Francisella novicida U112 proteins captured by cas12 promoter DNA versus a control DNA sequence in stationary-phase lysate

Biotinylated DNA from the promoter of cas12 was immobilised on streptavidin beads and incubated with lysate from the Francisella novicida U112 parental strain grown to stationary phase. The comparison is with beads carrying an intragenic cas12 sequence. Cas12 is the nuclease of the type V-A CRISPR-Cas system, which this bacterium expresses mainly in stationary phase and at high cell density. The study links that regulation to MtvS1 and MtvS2, small proteins that bind RNA polymerase and are proposed to act as noncanonical alternative sigma factors.

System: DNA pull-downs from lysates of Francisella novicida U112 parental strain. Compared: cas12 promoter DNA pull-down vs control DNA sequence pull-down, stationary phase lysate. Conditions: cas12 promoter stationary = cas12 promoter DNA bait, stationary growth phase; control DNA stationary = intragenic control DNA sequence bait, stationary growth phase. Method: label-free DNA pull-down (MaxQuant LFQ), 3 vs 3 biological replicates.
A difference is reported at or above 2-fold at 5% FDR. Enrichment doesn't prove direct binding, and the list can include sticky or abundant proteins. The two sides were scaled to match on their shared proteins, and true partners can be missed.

Of 340 proteins compared, 7 were enriched.

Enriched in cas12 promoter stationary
parB (Chromosome partition protein B)	92-fold
rho (Transcription termination factor Rho)	4.2-fold
FTN_1167 (Exodeoxyribonuclease VII small subunit)	3.1-fold

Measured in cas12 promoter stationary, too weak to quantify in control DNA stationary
FTN_1152 (site-specific DNA-methyltransferase (adenine-specific))	3/3 replicates
FTN_1154 (Type I restriction modification DNA specificity domain protein)	3/3 replicates
FTN_0697 (chorismate mutase)	3/3 replicates
groES (Co-chaperonin GroES)	3/3 replicates

The chromosome partition protein ParB stands far above everything else. Several of the other enriched proteins act on nucleic acids: the transcription termination factor Rho, the small subunit of exodeoxyribonuclease VII, an adenine-specific DNA methyltransferase and a type I restriction-modification specificity protein. Immobilised DNA baits also pick up proteins that bind DNA with little sequence preference, so enrichment here shows association with this promoter fragment and not necessarily a regulatory role.